# Striatin 3 (STRN3) in Chlorocebus sabaeus [A0A0D9RT81]

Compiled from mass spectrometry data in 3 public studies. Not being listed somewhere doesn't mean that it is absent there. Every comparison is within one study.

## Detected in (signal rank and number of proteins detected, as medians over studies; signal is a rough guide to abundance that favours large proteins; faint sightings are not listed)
Vero E6 cells  rank 2500 of 6100 (1 study)
Vero E6 cells (Chlorocebus sabaeus with Severe acute respiratory syndrome coronavirus 2)  rank 2600 of 5300 (2 studies, 2200 to 2900)
COS-7 cells  rank 3900 of 7900 (1 study)